Mrpl20 (Large ribosomal subunit protein bL20m) in Mus musculus

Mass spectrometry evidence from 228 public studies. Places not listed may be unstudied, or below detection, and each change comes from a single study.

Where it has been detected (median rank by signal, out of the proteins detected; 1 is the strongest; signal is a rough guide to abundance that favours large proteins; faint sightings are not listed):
* KP-1 cells	#690 of 3600 (1 study)
* primary neurons	#1200 of 9200 (1 study)
* peritoneal macrophages	#1600 of 6800 (1 study)
* KPK cells	#1200 of 3700 (1 study)
* cardiomyocytes	#1900 of 5800 (2 studies, 1200 to 2600)
* colon	#2500 of 9400 (2 studies, 2000 to 2900)
* intestinal organoids	#1900 of 5300 (2 studies, 1900 to 2000)
* hematopoietic progenitor cells	#2300 of 6600 (1 study)
* intestinal epithelial cells	#2500 of 7300 (1 study)
* neural progenitor cells	#2400 of 6300 (1 study)
* brown adipose tissue	#2200 of 4700 (5 studies, 1800 to 2600)
* immortalized bone marrow-derived macrophages	#2500 of 6300 (1 study)
* heart left ventricle	#2200 of 4600 (4 studies, 1100 to 3000)
* kidney tubules	#2500 of 6100 (2 studies, 2400 to 2600)
* colon epithelial cells	#2500 of 5800 (4 studies, 1700 to 3500)
* hepatocytes	#2700 of 6600 (3 studies, 1000 to 4100)
* skeletal muscle	#2900 of 7500 (2 studies, 1400 to 4500)
* left atrium	#2500 of 5300 (2 studies, 2300 to 2700)
* blood progenitor cells	#3100 of 8300 (1 study)
* small intestine	#2900 of 6900 (1 study)
* cortical neurons	#2700 of 6000 (3 studies, 2500 to 4500)
* spinal cord stem cell cultures	#2500 of 4900 (1 study)
* right atrium	#2700 of 5500 (2 studies, 2400 to 2900)
* J774A.1 cells	#2800 of 5900 (1 study)
* heart	#2500 of 4800 (14 studies, middle half 2000 to 3000)
* right ventricle	#2600 of 4900 (2 studies, 2500 to 2700)
* left ventricle	#2600 of 4900 (3 studies, 2300 to 3200)
* LLC cells	#2800 of 5500 (1 study)
* CD8+ T cells	#3100 of 6800 (10 studies, middle half 2800 to 4200)
* muscle stem cells	#3200 of 6900 (1 study)
* T cells	#3300 of 7400 (1 study)
* NSC-34 cells	#3100 of 6300 (1 study)
* liver	#3000 of 6000 (31 studies, middle half 2600 to 3700)
* primary myoblasts	#2800 of 5000 (2 studies, 2700 to 2900)
* B16 cells	#2900 of 5600 (1 study)
* RAW264.7 cells	#3100 of 6200 (1 study)
* kidney	#3200 of 6600 (11 studies, middle half 3100 to 4000)
* embryonic stem cells	#2900 of 5200 (15 studies, middle half 2400 to 3300)
* cancer-associated fibroblasts	#3000 of 5500 (1 study)
* splenic red pulp macrophages	#3300 of 6400 (1 study)
* pluripotent stem cells	#3400 of 7000 (1 study)
* NIH-3T3 cells	#3400 of 6800 (1 study)
* head	#3200 of 5800 (1 study)
* hippocampus	#3400 of 6600 (4 studies, 2500 to 4400)
* alveolar macrophages	#2700 of 4000 (1 study)
* N9 microglia	#3400 of 6300 (1 study)
* mIMCD-3 cells	#3000 of 5100 (2 studies, 3000 to 3100)
* cytotoxic T cells	#3500 of 6600 (3 studies, 3000 to 4700)
* CD4+ T cells	#3500 of 6600 (4 studies, 3000 to 4700)
* Th17 cells	#3400 of 6000 (1 study)
* intestinal crypts	#2800 of 4100 (1 study)
* neuroblastoma tumor	#4000 of 8200 (2 studies, 3100 to 4900)
* embryonic fibroblasts	#3600 of 6800 (12 studies, middle half 3000 to 4300)
* diaphragm	#3500 of 6100 (1 study)
* spinal cord macrophages	#4100 of 8400 (1 study)
* cortical cultures	#2900 of 4200 (1 study)
* Th2 cells	#3800 of 7200 (2 studies, 3300 to 4300)
* pancreatic epithelial cells	#3300 of 5400 (1 study)
* cultured microglia	#3800 of 7000 (1 study)
* MutuDC cells	#3700 of 6400 (1 study)
* large intestine	#3900 of 7300 (1 study)
* ML-1 cells	#3900 of 7100 (1 study)
* visceral adipose tissue	#4300 of 8700 (1 study)
* liver-recruited macrophages	#3100 of 4600 (1 study)
* neural stem cells	#3700 of 6500 (2 studies, 2700 to 4700)
* subcutaneous adipose tissue	#4300 of 8700 (1 study)
* spermatogonia	#3600 of 5900 (2 studies, 3000 to 4100)
* Hepa 1-6 cells	#3600 of 6100 (2 studies, 2600 to 4700)
* MEF cells	#3300 of 5100 (1 study)
* cerebral cortex	#4100 of 7800 (2 studies, 2900 to 5400)
* Ba/F3 cells	#3600 of 5700 (1 study)
* BV-2 cells	#3700 of 6200 (3 studies, 2300 to 3800)
* gastruloids	#3400 of 5000 (1 study)
* cerebellum	#3900 of 6800 (2 studies, 3300 to 4500)
* LM3 cells	#3600 of 5800 (1 study)
* lymph node T cells	#4000 of 7000 (1 study)
* pancreatic cancer organoids	#3500 of 5100 (1 study)
* jejunum	#4200 of 7600 (2 studies, 3200 to 5300)
* CGR8 cells	#3800 of 6000 (1 study)
* preosteoclasts	#3600 of 5600 (1 study)
* activated B cells	#4300 of 7800 (2 studies, 3700 to 4900)
* striatum	#4300 of 7700 (2 studies, 3200 to 5300)
* brain	#4300 of 7400 (9 studies, middle half 3500 to 5000)
* C2C12 cells	#4200 of 7200 (1 study)
* pancreatic islets	#4600 of 8500 (2 studies, 4500 to 4600)
* B cells	#4200 of 7200 (2 studies, 3800 to 4600)
* adipose tissue	#4000 of 6500 (1 study)
* embryo	#3800 of 5700 (1 study)
* microglia	#4400 of 7400 (1 study)
* mini-oocytes	#4000 of 6000 (1 study)
* hypothalamus	#4300 of 7100 (2 studies, 3800 to 4800)
* posterior presomitic mesoderm	#4400 of 7400 (1 study)
* hippocampal neurons	#4600 of 8000 (1 study)
* spleen	#4600 of 8100 (5 studies, 2400 to 5700)
* fibroblasts	#4100 of 6400 (2 studies, 3200 to 5000)
* testis	#4900 of 8900 (2 studies, 4000 to 5700)
* glomerulus	#4400 of 7200 (2 studies, 3900 to 4900)
* somites	#4500 of 7500 (1 study)
* MIN6 cells	#4800 of 8300 (1 study)
* anterior presomitic mesoderm	#4600 of 7500 (1 study)
* γδT17 cells	#4100 of 6100 (1 study)
* prefrontal cortex	#4300 of 6400 (1 study)
* bone marrow	#4200 of 6200 (1 study)
* glomeruli	#5300 of 9700 (1 study)
* bone marrow-derived macrophages	#4200 of 6300 (5 studies, 3500 to 4600)
* round spermatids	#4600 of 7000 (1 study)
* stomach	#4900 of 7700 (2 studies, 4500 to 5400)
* B16-F10 cells	#4900 of 7400 (1 study)
* intestine	#5100 of 8000 (1 study)
* IMG microglial cells	#5500 of 8100 (1 study)
* hepatoma cells	#5800 of 8600 (1 study)
* kidney glomerulus	#6000 of 8800 (1 study)

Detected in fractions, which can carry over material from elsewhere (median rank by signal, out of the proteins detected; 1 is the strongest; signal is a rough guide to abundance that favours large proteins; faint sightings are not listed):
* bone marrow, cytoplasm	#740 of 8000 (1 study)
* heart, mitochondria	#630 of 3000 (1 study)
* stem cells, chromatin	#790 of 4300 (1 study)
* brain, extracellular vesicles	#750 of 3700 (1 study)
* neocortex, 80S ribosomes	#670 of 2200 (1 study)
* brown adipose tissue, mitochondria	#1000 of 4300 (1 study)

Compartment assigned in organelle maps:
* mitochondrion	E14TG2a cells

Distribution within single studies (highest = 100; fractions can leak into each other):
* BV-2 cells 100, cultured microglia 29, microglia 17
* kidney 100, liver 79, brain 50
* heart 100, liver 53, large intestine 49, kidney 47, down to lung 16
* fractions of 4T1 cells: motile vesicles 100, blebbisomes 47, 2800 g pellet 15, large extracellular vesicles 5

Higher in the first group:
* activated vs naive, in primary B cells from mouse lymph nodes: 2.6x (n=3)
* anti-CD40 + IL-4 (40 h) vs naive, in B cells purified from lymph nodes of adult C57BL/6 mice: 9.1x (n=3)
* anti-IgM (40 h) vs naive, in B cells purified from lymph nodes of adult C57BL/6 mice: 4.6x (n=3)
* anti-IgM + anti-CD40 (40 h) vs naive, in B cells purified from lymph nodes of adult C57BL/6 mice: 11x (n=3)
* anti-IgM + anti-CD40 + IL-4 (40 h) vs naive, in B cells purified from lymph nodes of adult C57BL/6 mice: 9.8x (n=3)
* anti-IgM + IL-4 (40 h) vs naive, in B cells purified from lymph nodes of adult C57BL/6 mice: 6.6x (n=3)
* CD3/CD28 activation for 24 h vs non-stimulated, empty vector, in primary CD4+ T cells from mice transduced with an empty vector: 2x (n=4)
* CD3/CD28 activation for 48 h vs non-stimulated, empty vector, in primary CD4+ T cells from mice transduced with an empty vector: 2.3x (n=4)
* CD3/CD28 stimulation for 48 h vs not stimulated, Foxk1 knockout, in CD8+ T cells from wild-type mice: 3.1x (n=4)
* CYLD-deficient vs wild-type, day 3 of reprogramming, in mouse embryonic fibroblasts and early iPSC colonies during reprogramming with Yamanaka factors: 1.8x (n=3)
* CYLD-deficient vs wild-type, day 4 of reprogramming, in mouse embryonic fibroblasts and early iPSC colonies during reprogramming with Yamanaka factors: 2x (n=3)
* day 3 vs day 0 of reprogramming, wild-type, in mouse embryonic fibroblasts and early iPSC colonies during reprogramming with Yamanaka factors: 2x (n=3)
* day 3 vs day 0 of reprogramming, CYLD-deficient, in mouse embryonic fibroblasts and early iPSC colonies during reprogramming with Yamanaka factors: 1.8x (n=3)
* Lonp1 siRNA knockdown (48 h) vs non-targeting siRNA, in immortalized mouse embryonic fibroblasts: quantified only in LONP1 KD (n=3)
* Clpp knockout plus Lonp1 knockdown vs control, in immortalized mouse embryonic fibroblasts: quantified only in CLPP KO + LONP1 KD (n=3)
* Lonp1 siRNA knockdown vs non-targeting siRNA, both in Clpp knockout cells, in immortalized mouse embryonic fibroblasts: quantified only in CLPP KO + LONP1 KD (n=3)
* RAPIDASH eluate vs sucrose cushion pellet, in ribosome-associated proteins enriched by RAPIDASH from mouse E14 embryonic stem cells vs ribosome-containing sucrose cushion pellet from mouse E14 embryonic stem cells: 1.5x (n=3)
* 4 weeks vs 1 week of age, in kidney of C57BL/6J mice: 1.7x (n=10)
* liver-specific Lonp1 knockout vs wild type, in liver of mice: 2.6x (n=3)
* cold (5 °C) vs thermoneutral (30 °C), 3 weeks, in subcutaneous white adipose tissue of male C57BL/6J mice: 2.8x (n=5)

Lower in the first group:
* MYCi361 vs untreated, both activated, in primary B cells from mouse lymph nodes: 1.6x (n=3)
* DSS colitis day 80 vs healthy, in decellularized extracellular matrix of colon from mice: 2.4x (n=5)
* Usp30 knockout vs wild type, IL-2 maintained, in in vitro activated cytotoxic T lymphocytes from mouse, maintained in IL-2: 5.3x (n=4)
* Usp30 knockout vs wild type, both restimulated with anti-CD3 for 4.5 h, in in vitro activated cytotoxic T lymphocytes from mouse, maintained in IL-2: 4.1x (n=4)
* Usp30 knockout vs wild type, both restimulated with anti-CD3 for 4.5 h plus cycloheximide, in in vitro activated cytotoxic T lymphocytes from mouse, maintained in IL-2: 5.2x (n=4)
* 1.5 mM IMT (48 h) vs untreated control, in mouse embryonic fibroblasts: 1.7x (n=4)
* heterozygous Chchd10 mutant knock-in vs wild type, in heart tissue of mice: 1.5x (n=4)
* Polrmt knockout vs control, in Percoll-purified mitochondria from hearts of mice: 2.8x (n=9)
* aged (24 months) vs young (2 months), in decellularized extracellular matrix of heart tissue from mice: 1.3x (n=3)
* unilateral ureteral obstruction vs sham operation, in kidney of adult mice: 1.7x (n=5)
* CDAHFD vs regular chow, in liver of mice: 1.5x (n=6)
* IMT vs vehicle, both on a chow diet, in ultrapure mitochondria isolated from liver of adult male C57BL/6N mice on a chow diet: 2x (n=3)
* high-fat diet vs normal chow diet, in liver of mice: 1.6x (n=8)
* 4F mini-oocytes (day 21) vs in vivo fully grown oocytes, in oocyte-like cells (mini-oocytes) induced in culture from mouse embryonic stem cells vs fully grown oocytes collected from ovaries of mice: 1.9x (n=3)
* 14-week-old vs 4-week-old females, in paw skin (dermis and epidermis) of C57BL/6J mice: 2.8x (n=4)
* Pkp2 conditional knockout vs control, in right ventricle of mice: 1.6x (n=5)

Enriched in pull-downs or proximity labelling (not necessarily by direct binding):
* C15-TurboID proximity labeling vs 802-TurboID control, in streptavidin pull-downs from mouse cells expressing ectromelia virus C15 protein constructs: 2.3x (n=5)

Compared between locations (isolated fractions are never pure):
* MoVes vs large EVs, in extracellular vesicles from mouse 4T1 breast cancer cells: 18x higher (n=3)
* kidney vs brain, in Mus musculus: 2x higher (n=2)
* liver vs brain, in Mus musculus: 1.6x higher (n=2)